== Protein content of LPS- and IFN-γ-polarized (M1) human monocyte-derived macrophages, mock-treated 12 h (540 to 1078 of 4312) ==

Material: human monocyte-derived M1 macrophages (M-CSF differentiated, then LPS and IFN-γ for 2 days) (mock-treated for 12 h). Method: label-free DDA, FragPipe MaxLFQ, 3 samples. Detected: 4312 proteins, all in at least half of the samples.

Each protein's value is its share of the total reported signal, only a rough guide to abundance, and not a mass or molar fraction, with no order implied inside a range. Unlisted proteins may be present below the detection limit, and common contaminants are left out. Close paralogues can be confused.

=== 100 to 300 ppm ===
* Abl interactor 1 (ABI1)
* 3-ketoacyl-CoA thiolase, peroxisomal (ACAA1)
* Complex I assembly factor ACAD9, mitochondrial (ACAD9)
* Medium-chain specific acyl-CoA dehydrogenase, mitochondrial (ACADM)
* Arf-GAP with coiled-coil, ANK repeat and PH domain-containing protein 2 (ACAP2)
* Acyl-coenzyme A thioesterase 13 (ACOT13)
* Fatty acid CoA ligase Acsl3 (ACSL3)
* Beta-actin-like protein 2 (ACTBL2)
* Alpha-centractin (ACTR1A)
* Adhesion G protein-coupled receptor E5 (ADGRE5)
* Proteasomal ubiquitin receptor ADRM1 (ADRM1)
* Mitochondrial inner membrane m-AAA protease component AFG3L2 (AFG3L2)
* Acylglycerol kinase, mitochondrial (AGK)
* Adenosylhomocysteinase (AHCY)
* Allograft inflammatory factor 1 (AIF1)
* Apoptosis-inducing factor 1, mitochondrial (AIFM1)
* Ferroptosis suppressor protein 1 (AIFM2)
* Aminoacyl tRNA synthase complex-interacting multifunctional protein 2 (AIMP2)
* Adenylate kinase 4, mitochondrial (AK4)
* Aldo-keto reductase family 1 member A1 (AKR1A1)
* Aldo-keto reductase family 1 member B1 (AKR1B1)
* Aldehyde dehydrogenase family 3 member A2 (ALDH3A2)
* THO complex subunit 4 (ALYREF)
* N-acetylglucosamine-6-phosphate deacetylase (AMDHD2)
* Ankyrin repeat domain-containing protein 22 (ANKRD22)
* Acidic leucine-rich nuclear phosphoprotein 32 family member A (ANP32A)
* Acidic leucine-rich nuclear phosphoprotein 32 family member B (ANP32B)
* Anthrax toxin receptor 2 (ANTXR2)
* Annexin A4 (ANXA4)
* AP-1 complex subunit beta-1 (AP1B1)
* AP-1 complex subunit gamma-1 (AP1G1)
* AP-2 complex subunit alpha-1 (AP2A1)
* AP-2 complex subunit mu (AP2M1)
* AP-2 complex subunit sigma (AP2S1)
* DNA repair nuclease/redox regulator APEX1 (APEX1)
* Apolipoprotein B receptor (APOBR)
* Apolipoprotein E (APOE)
* Apolipoprotein L3 (APOL3)
* ADP-ribosylation factor 4 (ARF4)
* ADP-ribosylation factor 6 (ARF6)
* Rho GDP-dissociation inhibitor 1 (ARHGDIA)
* Rho guanine nucleotide exchange factor 2 (ARHGEF2)
* ADP-ribosylation factor-like protein 8A (ARL8A)
* Aspartyl/asparaginyl beta-hydroxylase (ASPH)
* ATPase inhibitor, mitochondrial (ATP5IF1)
* ATP synthase F(0) complex subunit g, mitochondrial (ATP5MG)
* ATP synthase F(0) complex subunit j, mitochondrial (ATP5MJ)
* ATP synthase F(0) complex subunit k, mitochondrial (ATP5MK)
* V-type proton ATPase subunit S1 (ATP6AP1)
* V-type proton ATPase 116 kDa subunit a 1 (ATP6V0A1)
* V-type proton ATPase subunit D (ATP6V1D)
* V-type proton ATPase subunit F (ATP6V1F)
* Beta-1,4-galactosyltransferase 1 (B4GALT1)
* Barrier-to-autointegration factor (BANF1)
* Bcl-2-like protein 13 (BCL2L13)
* BH3-interacting domain death agonist (BID)
* Biliverdin reductase A (BLVRA)
* Basigin (BSG)
* ADP-ribosyl cyclase/cyclic ADP-ribose hydrolase 2 (BST1)
* C5a anaphylatoxin chemotactic receptor 1 (C5AR1)
* Calpain-1 catalytic subunit (CAPN1)
* Calpain small subunit 1 (CAPNS1)
* Caspase-1 (CASP1)
* Caveolae-associated protein 2 (CAVIN2)
* Copper chaperone for superoxide dismutase (CCS)
* T-complex protein 1 subunit beta (CCT2)
* T-complex protein 1 subunit delta (CCT4)
* T-complex protein 1 subunit epsilon (CCT5)
* T-complex protein 1 subunit zeta (CCT6A)
* T-complex protein 1 subunit eta (CCT7)
* T-complex protein 1 subunit theta (CCT8)
* CD2-associated protein (CD2AP)
* Myeloid cell surface antigen CD33 (CD33)
* Platelet glycoprotein 4 (CD36)
* CD48 antigen (CD48)
* Leukocyte surface antigen CD53 (CD53)
* CD82 antigen (CD82)
* T-lymphocyte activation antigen CD86 (CD86)
* CD99 antigen (CD99)
* CCAAT/enhancer-binding protein beta (CEBPB)
* Ceramide transfer protein (CERT1)
* MICOS complex subunit MIC19 (CHCHD3)
* H(+)/Cl(-) exchange transporter 7 (CLCN7)
* Putative lipid scramblase CLPTM1 (CLPTM1)
* CKLF-like MARVEL transmembrane domain-containing protein 6 (CMTM6)
* 2',3'-cyclic-nucleotide 3'-phosphodiesterase (CNP)
* Protein canopy homolog 2 (CNPY2)
* Protein canopy homolog 3 (CNPY3)
* Procollagen galactosyltransferase 1 (COLGALT1)
* Coatomer subunit beta (COPB1)
* Coatomer subunit beta' (COPB2)
* Coronin-1B (CORO1B)
* Coactosin-like protein (COTL1)
* Cytochrome c oxidase subunit 7A2, mitochondrial (COX7A2)
* Carboxypeptidase M (CPM)
* Serine/threonine-protein phosphatase CPPED1 (CPPED1)
* Carnitine O-palmitoyltransferase 1, liver isoform (CPT1A)
* Carnitine O-palmitoyltransferase 2, mitochondrial (CPT2)
* Cold shock domain-containing protein E1 (CSDE1)
* Lysosomal protective protein (CTSA)
* Dipeptidyl peptidase 1 (CTSC)
* Pro-cathepsin H (CTSH)
* C-X-C motif chemokine 10 (CXCL10)
* Lysosomal membrane ascorbate-dependent ferrireductase CYB561A3 (CYB561A3)
* Cytochrome b5 type B (CYB5B)
* NADH-cytochrome b5 reductase 1 (CYB5R1)
* Cytochrome b-245 chaperone 1 (CYBC1)
* Dolichyl-diphosphooligosaccharide--protein glycosyltransferase subunit DAD1 (DAD1)
* Aspartate--tRNA ligase, cytoplasmic (DARS1)
* Drebrin-like protein (DBNL)
* Probable ATP-dependent RNA helicase DDX23 (DDX23)
* Spliceosome RNA helicase DDX39B (DDX39B)
* Probable ATP-dependent RNA helicase DDX41 (DDX41)
* Probable ATP-dependent RNA helicase DDX5 (DDX5)
* Derlin-1 (DERL1)
* Dehydrogenase/reductase SDR family member 4 (DHRS4)
* ATP-dependent RNA helicase A (DHX9)
* Dihydrolipoyllysine-residue acetyltransferase component of pyruvate dehydrogenase complex, mitochondrial (DLAT)
* DnaJ homolog subfamily A member 1 (DNAJA1)
* DnaJ homolog subfamily C member 3 (DNAJC3)
* DnaJ homolog subfamily C member 5 (DNAJC5)
* Dedicator of cytokinesis protein 7 (DOCK7)
* Dihydropyrimidinase-related protein 2 (DPYSL2)
* Cytoplasmic dynein 1 heavy chain 1 (DYNC1H1)
* Cytoplasmic dynein 1 intermediate chain 2 (DYNC1I2)
* Dynein light chain 1, cytoplasmic (DYNLL1)
* Dysferlin (DYSF)
* 3-beta-hydroxysteroid-Delta(8),Delta(7)-isomerase (EBP)
* Endothelial differentiation-related factor 1 (EDF1)
* Elongation factor 1-beta (EEF1B2)
* Elongation factor 1-gamma (EEF1G)
* Elongation factor 2 (EEF2)
* EH domain-containing protein 1 (EHD1)
* EH domain-containing protein 4 (EHD4)
* Eukaryotic translation initiation factor 4B (EIF4B)
* Engulfment and cell motility protein 2 (ELMO2)
* Elongin-C (ELOC)
* Emerin (EMD)
* Band 4.1-like protein 3 (EPB41L3)
* Epoxide hydrolase 1 (EPHX1)
* Bifunctional glutamate/proline--tRNA ligase (EPRS1)
* Endoplasmic reticulum-Golgi intermediate compartment protein 1 (ERGIC1)
* Erlin-1 (ERLIN1)
* Erlin-2 (ERLIN2)
* Persulfide dioxygenase ETHE1, mitochondrial (ETHE1)
* Ezrin (EZR)
* Junctional adhesion molecule A (F11R)
* Coagulation factor XIII A chain (F13A1)
* Ubiquitin-like FUBI-ribosomal protein eS30 fusion protein (FAU)
* High affinity immunoglobulin gamma Fc receptor I (FCGR1A)
* IgG receptor FcRn large subunit p51 (FCGRT)
* Tyrosine-protein kinase Fgr (FGR)
* Flotillin-2 (FLOT2)
* Formin-like protein 1 (FMNL1)
* Tissue alpha-L-fucosidase (FUCA1)
* RNA-binding protein FUS (FUS)
* Ras GTPase-activating protein-binding protein 1 (G3BP1)
* Lysosomal alpha-glucosidase (GAA)
* Putative glutamine amidotransferase-like class 1 domain-containing protein 3B, mitochondrial (GATD3B)
* ATPase GET3 (GET3)
* Growth hormone-inducible transmembrane protein (GHITM)
* Glycerol kinase (GK)
* Alpha-galactosidase A (GLA)
* Golgi-associated plant pathogenesis-related protein 1 (GLIPR2)
* Glycosylated lysosomal membrane protein (GLMP)
* Glutamine synthetase (GLUL)
* Glia maturation factor gamma (GMFG)
* Guanine nucleotide-binding protein subunit alpha-13 (GNA13)
* Guanine nucleotide-binding protein G(i) subunit alpha-3 (GNAI3)
* Guanine nucleotide-binding protein G(I)/G(S)/G(O) subunit gamma-5 (GNG5)
* Aspartate aminotransferase, mitochondrial (GOT2)
* Platelet glycoprotein Ib beta chain (GP1BB)
* Glucose-6-phosphate isomerase (GPI)
* Phospholipid hydroperoxide glutathione peroxidase GPX4 (GPX4)
* Growth factor receptor-bound protein 2 (GRB2)
* Progranulin (GRN)
* GrpE protein homolog 1, mitochondrial (GRPEL1)
* Glutathione reductase, mitochondrial (GSR)
* Histone H1.0 (H1-0)
* Histone H1.10 (H1-10)
* Histone H2AX (H2AX)
* GDH/6PGL endoplasmic bifunctional protein (H6PD)
* Hydroxyacyl-coenzyme A dehydrogenase, mitochondrial (HADH)
* Hematopoietic lineage cell-specific protein (HCLS1)
* Hepatoma-derived growth factor (HDGF)
* 3-hydroxyisobutyrate dehydrogenase, mitochondrial (HIBADH)
* Adenosine 5'-monophosphoramidase HINT1 (HINT1)
* Hexokinase-1 (HK1)
* High mobility group protein HMG-I/HMG-Y (HMGA1)
* High mobility group protein B2 (HMGB2)
* Hydroxymethylglutaryl-CoA lyase, mitochondrial (HMGCL)
* Heme oxygenase 2 (HMOX2)
* Heterogeneous nuclear ribonucleoprotein D-like (HNRNPDL)
* Heterogeneous nuclear ribonucleoprotein H (HNRNPH1)
* Heterogeneous nuclear ribonucleoprotein R (HNRNPR)
* Heterogeneous nuclear ribonucleoprotein U-like protein 1 (HNRNPUL1)
* Heterogeneous nuclear ribonucleoprotein U-like protein 2 (HNRNPUL2)
* Heterochromatin protein 1-binding protein 3 (HP1BP3)
* 3-hydroxyacyl-CoA dehydrogenase type-2 (HSD17B10)
* Estradiol 17-beta-dehydrogenase 11 (HSD17B11)
* Heat shock 70 kDa protein 4 (HSPA4)
* Protein HTATIP2 (HTATIP2)
* Isoleucine--tRNA ligase, mitochondrial (IARS2)
* Protein-S-isoprenylcysteine O-methyltransferase (ICMT)
* Isocitrate dehydrogenase [NADP] cytoplasmic (IDH1)
* Isocitrate dehydrogenase [NAD] subunit alpha, mitochondrial (IDH3A)
* Gamma-interferon-inducible protein 16 (IFI16)
* Interferon-induced helicase C domain-containing protein 1 (IFIH1)
* Cation-independent mannose-6-phosphate receptor (IGF2R)
* L-amino-acid oxidase (IL4I1)
* Interleukin enhancer-binding factor 3 (ILF3)
* Scaffold protein ILK (ILK)
* Ras GTPase-activating-like protein IQGAP2 (IQGAP2)
* Integrin alpha-5 (ITGA5)
* Integrin alpha-L (ITGAL)
* Integrin alpha-M (ITGAM)
* Integrin beta-3 (ITGB3)
* Isovaleryl-CoA dehydrogenase, mitochondrial (IVD)
* Lysine--tRNA ligase (KARS1)
* KH domain-containing, RNA-binding, signal transduction-associated protein 1 (KHDRBS1)
* Far upstream element-binding protein 2 (KHSRP)
* Kinesin-1 heavy chain (KIF5B)
* Importin subunit beta-1 (KPNB1)
* Kinectin (KTN1)
* Kynureninase (KYNU)
* Ragulator complex protein LAMTOR2 (LAMTOR2)
* Ragulator complex protein LAMTOR4 (LAMTOR4)
* Lysosomal-associated transmembrane protein 5 (LAPTM5)
* Lymphocyte cytosolic protein 2 (LCP2)
* L-lactate dehydrogenase B chain (LDHB)
* Leukocyte immunoglobulin-like receptor subfamily B member 2 (LILRB2)
* LIM domain and actin-binding protein 1 (LIMA1)
* LIM and senescent cell antigen-like-containing domain protein 1 (LIMS1)
* Lysosomal acid lipase/cholesteryl ester hydrolase (LIPA)
* Protein ERGIC-53 (LMAN1)
* Lon protease homolog, mitochondrial (LONP1)
* Leupaxin (LPXN)
* Alpha-2-macroglobulin receptor-associated protein (LRPAP1)
* Leucine-rich PPR motif-containing protein, mitochondrial (LRPPRC)
* Leucine-rich repeat flightless-interacting protein 2 (LRRFIP2)
* Tyrosine-protein kinase Lyn (LYN)
* Core histone macro-H2A.2 (MACROH2A2)
* Dolichyl-diphosphooligosaccharide--protein glycosyltransferase subunit MAGT1 (MAGT1)
* Lysosomal alpha-mannosidase (MAN2B1)
* Microtubule-associated protein 4 (MAP4)
* Methylcrotonoyl-CoA carboxylase subunit alpha, mitochondrial (MCCC1)
* NAD-dependent malic enzyme, mitochondrial (ME2)
* Alpha-1,3-mannosyl-glycoprotein 2-beta-N-acetylglucosaminyltransferase (MGAT1)
* Transport and Golgi organization protein 1 homolog (MIA3)
* Malectin (MLEC)
* Mannosyl-oligosaccharide glucosidase (MOGS)
* Mitochondrial pyruvate carrier 1 (MPC1)
* Mannose-P-dolichol utilization defect 1 protein (MPDU1)
* Myeloperoxidase (MPO)
* 55 kDa erythrocyte membrane protein (MPP1)
* ATP synthase F(0) complex subunit a (MT-ATP6)
* Cytochrome c oxidase subunit 3 (MT-CO3)
* Metastasis-associated protein MTA2 (MTA2)
* Protein LYRIC (MTDH)
* C-1-tetrahydrofolate synthase, cytoplasmic (MTHFD1)
* Myotrophin (MTPN)
* Interferon-induced GTP-binding protein Mx1 (MX1)
* Myeloid-associated differentiation marker (MYADM)
* Unconventional myosin-If (MYO1F)
* Unconventional myosin-Va (MYO5A)
* N-acetyl-D-glucosamine kinase (NAGK)
* Nucleosome assembly protein 1-like 1 (NAP1L1)
* Alpha-soluble NSF attachment protein (NAPA)
* Asparagine--tRNA ligase, cytoplasmic (NARS1)
* Neutrophil cytosol factor 2 (NCF2)
* BOS complex subunit NCLN (NCLN)
* Nicastrin (NCSTN)
* NADH dehydrogenase [ubiquinone] 1 alpha subcomplex subunit 13 (NDUFA13)
* NADH dehydrogenase [ubiquinone] 1 alpha subcomplex subunit 5 (NDUFA5)
* NADH dehydrogenase [ubiquinone] 1 alpha subcomplex subunit 8 (NDUFA8)
* NADH dehydrogenase [ubiquinone] 1 alpha subcomplex subunit 9, mitochondrial (NDUFA9)
* NADH dehydrogenase [ubiquinone] 1 beta subcomplex subunit 10 (NDUFB10)
* NADH-ubiquinone oxidoreductase 75 kDa subunit, mitochondrial (NDUFS1)
* NADH dehydrogenase [ubiquinone] iron-sulfur protein 3, mitochondrial (NDUFS3)
* NADH dehydrogenase [ubiquinone] flavoprotein 2, mitochondrial (NDUFV2)
* Neudesin (NENF)
* Nuclear factor NF-kappa-B p100 subunit (NFKB2)
* Protein Niban 1 (NIBAN1)
* Protein NipSnap homolog 3A (NIPSNAP3A)
* BOS complex subunit NOMO3 (NOMO3)
* Non-POU domain-containing octamer-binding protein (NONO)
* GTPase NRas (NRAS)
* Vesicle-fusing ATPase (NSF)
* 2'-5'-oligoadenylate synthase 1 (OAS1)
* Ornithine aminotransferase, mitochondrial (OAT)
* OCIA domain-containing protein 1 (OCIAD1)
* 2-oxoglutarate dehydrogenase complex component E1 (OGDH)
* tRNA N6-adenosine threonylcarbamoyltransferase (OSGEP)
* Osteoclast-stimulating factor 1 (OSTF1)
* P2X purinoceptor 7 (P2RX7)
* Polyadenylate-binding protein 1 (PABPC1)
* Polyadenylate-binding protein 4 (PABPC4)
* Poly(rC)-binding protein 2 (PCBP2)
* Phosphoenolpyruvate carboxykinase [GTP], mitochondrial (PCK2)
* Programmed cell death 6-interacting protein (PDCD6IP)
* Pyruvate dehydrogenase E1 component subunit alpha, somatic form, mitochondrial (PDHA1)
* Pyruvate dehydrogenase E1 component subunit beta, mitochondrial (PDHB)
* Pyridoxal kinase (PDXK)
* Phosphatidylethanolamine-binding protein 1 (PEBP1)
* Platelet endothelial cell adhesion molecule (PECAM1)
* Xaa-Pro dipeptidase (PEPD)
* Peroxisomal membrane protein PEX14 (PEX14)
* Prefoldin subunit 1 (PFDN1)
* ATP-dependent 6-phosphofructokinase, liver type (PFKL)
* Membrane-associated progesterone receptor component 1 (PGRMC1)
* Phosphorylase b kinase regulatory subunit alpha, liver isoform (PHKA2)
* Phosphatidylinositol 4-kinase type 2-alpha (PI4K2A)
* Phosphatidylinositol-binding clathrin assembly protein (PICALM)
* Phosphoinositide 3-kinase adapter protein 1 (PIK3AP1)
* Paired immunoglobulin-like type 2 receptor alpha (PILRA)
* Platelet-activating factor acetylhydrolase (PLA2G7)
* Urokinase-type plasminogen activator (PLAU)
* Putative phospholipase B-like 2 (PLBD2)
* Phospholipase D1 (PLD1)
* 5'-3' exonuclease PLD3 (PLD3)
* Plasminogen receptor (KT) (PLGRKT)
* Perilipin-3 (PLIN3)
* Proteolipid protein 2 (PLP2)
* Phospholipid phosphatase 3 (PLPP3)
* Phospholipid scramblase 1 (PLSCR1)
* Mitochondrial-processing peptidase subunit alpha (PMPCA)
* Probable thioesterase PNKD (PNKD)
* Inorganic pyrophosphatase 2, mitochondrial (PPA2)
* Serine/threonine-protein phosphatase PP1-alpha catalytic subunit (PPP1CA)
* Phostensin (PPP1R18)
* Serine/threonine-protein phosphatase 2A 65 kDa regulatory subunit A alpha isoform (PPP2R1A)
* Palmitoyl-protein thioesterase 1 (PPT1)
* Lysosomal Pro-X carboxypeptidase (PRCP)
* Peroxiredoxin-5, mitochondrial (PRDX5)
* Peroxiredoxin-6 (PRDX6)
* Pre-mRNA-processing factor 19 (PRPF19)
* Proteasome subunit alpha type-2 (PSMA2)
* Proteasome subunit alpha type-3 (PSMA3)
* Proteasome subunit alpha type-4 (PSMA4)
* Proteasome subunit alpha type-7 (PSMA7)
* Proteasome subunit beta type-1 (PSMB1)
* Proteasome subunit beta type-10 (PSMB10)
* Proteasome subunit beta type-3 (PSMB3)
* Proteasome subunit beta type-4 (PSMB4)
* Proteasome subunit beta type-8 (PSMB8)
* Proteasome subunit beta type-9 (PSMB9)
* 26S proteasome regulatory subunit 4 (PSMC1)
* 26S proteasome regulatory subunit 7 (PSMC2)
* 26S proteasome regulatory subunit 6B (PSMC4)
* 26S proteasome regulatory subunit 8 (PSMC5)
* 26S proteasome non-ATPase regulatory subunit 1 (PSMD1)
* 26S proteasome non-ATPase regulatory subunit 11 (PSMD11)
* 26S proteasome non-ATPase regulatory subunit 3 (PSMD3)
* 26S proteasome non-ATPase regulatory subunit 4 (PSMD4)
* 26S proteasome non-ATPase regulatory subunit 6 (PSMD6)
* Prostaglandin E synthase 3 (PTGES3)
* Prothymosin alpha (PTMA)
* Pituitary tumor-transforming gene 1 protein-interacting protein (PTTG1IP)
* Poly(U)-binding-splicing factor PUF60 (PUF60)
* Ras-related protein Rab-13 (RAB13)
* Ras-related protein Rab-21 (RAB21)
* Ras-related protein Rab-31 (RAB31)
* Ras-related protein Rab-32 (RAB32)
* Ras-related protein Rab-35 (RAB35)
* Ras-related protein Rab-4B (RAB4B)
* Ras-related protein Rab-6A (RAB6A)
* Ras-related protein Rab-8B (RAB8B)
* Small ribosomal subunit protein RACK1 (RACK1)
* GTP-binding nuclear protein Ran (RAN)
* E3 SUMO-protein ligase RanBP2 (RANBP2)
* Arginine--tRNA ligase, cytoplasmic (RARS1)
* Histone-binding protein RBBP4 (RBBP4)
* Retinoblastoma-binding protein 5 (RBBP5)
* RNA-binding protein 10 (RBM10)
* RNA-binding protein 14 (RBM14)
* RNA-binding protein 3 (RBM3)
* Retinol dehydrogenase 11 (RDH11)
* Radixin (RDX)
* N-acylglucosamine 2-epimerase (RENBP)
* Protein RER1 (RER1)
* All-trans-retinol 13,14-reductase (RETSAT)
* Raftlin (RFTN1)
* Protein XRP2 (RP2)
* Large ribosomal subunit protein uL16 (RPL10)
* Large ribosomal subunit protein uL11 (RPL12)
* Large ribosomal subunit protein eL13 (RPL13)
* Large ribosomal subunit protein uL13 (RPL13A)
* Large ribosomal subunit protein uL14 (RPL23)
* Large ribosomal subunit protein uL23 (RPL23A)
* Large ribosomal subunit protein eL24 (RPL24)
* Large ribosomal subunit protein eL27 (RPL27)
* Large ribosomal subunit protein uL15 (RPL27A)
* Large ribosomal subunit protein eL28 (RPL28)
* Large ribosomal subunit protein eL29 (RPL29)
* Large ribosomal subunit protein eL31 (RPL31)
* Large ribosomal subunit protein eL32 (RPL32)
* Large ribosomal subunit protein eL34 (RPL34)
* Large ribosomal subunit protein uL29 (RPL35)
* Large ribosomal subunit protein eL33 (RPL35A)
* Ribosomal protein eL42-like (RPL36AL)
* Large ribosomal subunit protein eL38 (RPL38)
* Large ribosomal subunit protein eL8 (RPL7A)
* Large ribosomal subunit protein uL2 (RPL8)
* Small ribosomal subunit protein eS10 (RPS10)
* Small ribosomal subunit protein eS12 (RPS12)
* Small ribosomal subunit protein uS15 (RPS13)
* Small ribosomal subunit protein uS19 (RPS15)
* Small ribosomal subunit protein eS17 (RPS17)
* Small ribosomal subunit protein eS19 (RPS19)
* Small ribosomal subunit protein uS12 (RPS23)
* Small ribosomal subunit protein eS24 (RPS24)
* Small ribosomal subunit protein eS26 (RPS26)
* Small ribosomal subunit protein eS27 (RPS27)
* Small ribosomal subunit protein uS7 (RPS5)
* Small ribosomal subunit protein eS8 (RPS8)
* Small ribosomal subunit protein uS2 (RPSA)
* Ribosome-binding protein 1 (RRBP1)
* S-adenosylmethionine-dependent nucleotide dehydratase RSAD2 (RSAD2)
* RNA transcription, translation and transport factor protein (RTRAF)
* Phosphatidylinositol-3-phosphatase SAC1 (SACM1L)
* Scaffold attachment factor B1 (SAFB)
* Secretory carrier-associated membrane protein 1 (SCAMP1)
* Secretory carrier-associated membrane protein 2 (SCAMP2)
* Secretory carrier-associated membrane protein 3 (SCAMP3)
* Saccharopine dehydrogenase-like oxidoreductase (SCCPDH)
* Protein SCO1 homolog, mitochondrial (SCO1)
* Splicing regulator SDE2 (SDE2)
* Stromal cell-derived factor 2-like protein 1 (SDF2L1)
* Succinate dehydrogenase [ubiquinone] flavoprotein subunit, mitochondrial (SDHA)
* Succinate dehydrogenase [ubiquinone] iron-sulfur subunit, mitochondrial (SDHB)
* Signal peptidase complex catalytic subunit SEC11A (SEC11A)
* Protein transport protein Sec61 subunit beta (SEC61B)
* Translocation protein SEC62 (SEC62)
* Selenoprotein F (SELENOF)
* Serpin H1 (SERPINH1)
* Protein SET (SET)
* Splicing factor 3A subunit 1 (SF3A1)
* Splicing factor 3A subunit 3 (SF3A3)
* Sphingosine-1-phosphate phosphatase 1 (SGPP1)
* SH3 domain-binding glutamic acid-rich-like protein 3 (SH3BGRL3)
* Serine hydroxymethyltransferase, mitochondrial (SHMT2)
* Tyrosine-protein phosphatase non-receptor type substrate 1 (SIRPA)
* S-phase kinase-associated protein 1 (SKP1)
* Sialin (SLC17A5)
* Mitochondrial 2-oxoglutarate/malate carrier protein (SLC25A11)
* Electrogenic aspartate/glutamate antiporter SLC25A13, mitochondrial (SLC25A13)
* Mitochondrial carnitine/acylcarnitine carrier protein (SLC25A20)
* Long-chain fatty acid transport protein 1 (SLC27A1)
* Equilibrative nucleoside transporter 3 (SLC29A3)
* Solute carrier family 2, facilitated glucose transporter member 6 (SLC2A6)
* High affinity copper uptake protein 1 (SLC31A1)
* Metal cation symporter ZIP8 (SLC39A8)
* Small acidic protein (SMAP)
* Synaptosomal-associated protein 23 (SNAP23)
* Staphylococcal nuclease domain-containing protein 1 (SND1)
* Small nuclear ribonucleoprotein Sm D1 (SNRPD1)
* Small nuclear ribonucleoprotein Sm D2 (SNRPD2)
* Small nuclear ribonucleoprotein Sm D3 (SNRPD3)
* Protein SON (SON)
* Nuclear autoantigen Sp-100 (SP100)
* Protein spinster homolog 1 (SPNS1)
* Signal peptide peptidase-like 2A (SPPL2A)
* Proto-oncogene tyrosine-protein kinase Src (SRC)
* Serglycin (SRGN)
* Serine/arginine repetitive matrix protein 2 (SRRM2)
* Serine/arginine-rich splicing factor 1 (SRSF1)
* Serine/arginine-rich splicing factor 2 (SRSF2)
* Serine/arginine-rich splicing factor 4 (SRSF4)
* Serine/arginine-rich splicing factor 7 (SRSF7)
* Translocon-associated protein subunit gamma (SSR3)
* Stromal interaction molecule 1 (STIM1)
* Stress-induced-phosphoprotein 1 (STIP1)
* Dolichyl-diphosphooligosaccharide--protein glycosyltransferase subunit STT3A (STT3A)
* Syntaxin-4 (STX4)
* Syntaxin-7 (STX7)
* Activated RNA polymerase II transcriptional coactivator p15 (SUB1)
* Succinate--CoA ligase [GDP-forming] subunit beta, mitochondrial (SUCLG2)
* Sulfotransferase 1A1 (SULT1A1)
* Small ubiquitin-related modifier 3 (SUMO3)
* SUN domain-containing protein 2 (SUN2)
* Surfeit locus protein 4 (SURF4)
* Nesprin-3 (SYNE3)
* Transgelin-2 (TAGLN2)
* Thromboxane-A synthase (TBXAS1)
* T-complex protein 1 subunit alpha (TCP1)
* Thyroid hormone receptor-associated protein 3 (THRAP3)
* Mitochondrial import inner membrane translocase subunit TIM44 (TIMM44)
* Mitochondrial import inner membrane translocase subunit TIM50 (TIMM50)
* Toll-like receptor 8 (TLR8)
* Transmembrane 9 superfamily member 1 (TM9SF1)
* Transmembrane 9 superfamily member 2 (TM9SF2)
* Transmembrane 9 superfamily member 3 (TM9SF3)
* Protein lifeguard 3 (TMBIM1)
* Calcium load-activated calcium channel (TMCO1)
* Transmembrane and coiled-coil domain-containing protein 3 (TMCO3)
* Transmembrane emp24 domain-containing protein 2 (TMED2)
* Transmembrane emp24 domain-containing protein 5 (TMED5)
* Transmembrane emp24 domain-containing protein 7 (TMED7)
* Putative divalent cation/proton antiporter TMEM165 (TMEM165)
* Transmembrane protein 43 (TMEM43)
* Tropomodulin-3 (TMOD3)
* Lamina-associated polypeptide 2, isoforms beta/gamma (TMPO)
* Protein disulfide-isomerase TMX3 (TMX3)
* Tumor necrosis factor-inducible gene 6 protein (TNFAIP6)
* Mitochondrial import receptor subunit TOM22 homolog (TOMM22)
* Mitochondrial import receptor subunit TOM40 homolog (TOMM40)
* Mitochondrial import receptor subunit TOM70 (TOMM70)
* DNA topoisomerase 1 (TOP1)
* Torsin-1A-interacting protein 1 (TOR1AIP1)
* Nucleoprotein TPR (TPR)
* Translationally-controlled tumor protein (TPT1)
* Transformer-2 protein homolog beta (TRA2B)
* Translocating chain-associated membrane protein 1 (TRAM1)
* E3 ubiquitin/ISG15 ligase TRIM25 (TRIM25)
* Transient receptor potential cation channel subfamily V member 2 (TRPV2)
* Tetraspanin-3 (TSPAN3)
* Twinfilin-2 (TWF2)
* Thioredoxin domain-containing protein 5 (TXNDC5)
* Thioredoxin reductase 1, cytoplasmic (TXNRD1)
* Splicing factor U2AF 65 kDa subunit (U2AF2)
* Ubiquitin-like modifier-activating enzyme 1 (UBA1)
* NEDD8-activating enzyme E1 catalytic subunit (UBA3)
* E3 UFM1-protein ligase 1 (UFL1)
* UDP-glucose:glycoprotein glucosyltransferase 1 (UGGT1)
* UTP--glucose-1-phosphate uridylyltransferase (UGP2)
* Cytochrome b-c1 complex subunit 9 (UQCR10)
* Cytochrome b-c1 complex subunit 7 (UQCRB)
* Cytochrome b-c1 complex subunit 8 (UQCRQ)
* Vesicle-associated membrane protein 3 (VAMP3)
* Vesicle-associated membrane protein 5 (VAMP5)
* Vesicle-associated membrane protein-associated protein B/C (VAPB)
* Vitamin K epoxide reductase complex subunit 1 (VKORC1)
* Intermembrane lipid transfer protein VPS13C (VPS13C)
* WAS/WASL-interacting protein family member 1 (WIPF1)
* X-ray repair cross-complementing protein 6 (XRCC6)
* Y-box-binding protein 1 (YBX1)
* Zinc finger CCCH-type antiviral protein 1 (ZC3HAV1)
* CAAX prenyl protease 1 homolog (ZMPSTE24)
* Zyxin (ZYX)